# VIT_14s0068g01370 Translocon-associated protein subunit beta in Vitis vinifera

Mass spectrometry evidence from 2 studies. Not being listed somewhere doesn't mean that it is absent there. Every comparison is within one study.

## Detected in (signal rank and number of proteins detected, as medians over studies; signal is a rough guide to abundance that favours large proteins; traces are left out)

- leaf petiole [rank 1200 of 3900 (1 study)]
- berry skin [rank 640 of 1000 (1 study)]
- leaf petiole (Vitis vinifera with Grapevine red blotch virus) [rank 1400 of 4000 (1 study)]
- leaf [rank 1200 of 2900 (1 study)]
- leaf (Vitis vinifera with Grapevine red blotch virus) [rank 1300 of 3000 (1 study)]
- young leaf (Vitis vinifera with Grapevine red blotch virus) [rank 1200 of 2400 (1 study)]
- young leaf [rank 1200 of 2400 (1 study)]